# rsa4 (Ribosome assembly protein 4) in Schizosaccharomyces pombe

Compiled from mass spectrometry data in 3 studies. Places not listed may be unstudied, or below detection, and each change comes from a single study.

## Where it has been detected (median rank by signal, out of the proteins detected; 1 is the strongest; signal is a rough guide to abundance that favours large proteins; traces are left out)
  cultured cells; rank 1400 of 3000 (2 studies, 1300 to 1400)

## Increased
  fission yeast p41-nmt1:slp1 cells grown in EMM; thiamine (4 h, slp1 repression) vs 0 h: 1.6× (n=4)
  fission yeast p41-nmt1:slp1 cells grown in EMM; thiamine (6 h, slp1 repression) vs 0 h: 2.1× (n=4)

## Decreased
  Schizosaccharomyces pombe whole-cell lysates; phosphate-free medium for 4 h vs before starvation: 1.4×
  Schizosaccharomyces pombe whole-cell lysates; phosphate-free medium for 8 h vs before starvation: 1.6×
  Schizosaccharomyces pombe whole-cell lysates; phosphate-free medium for 12 h vs before starvation: 1.5×
  Schizosaccharomyces pombe whole-cell lysates; phosphate-free medium for 24 h vs before starvation: 1.5×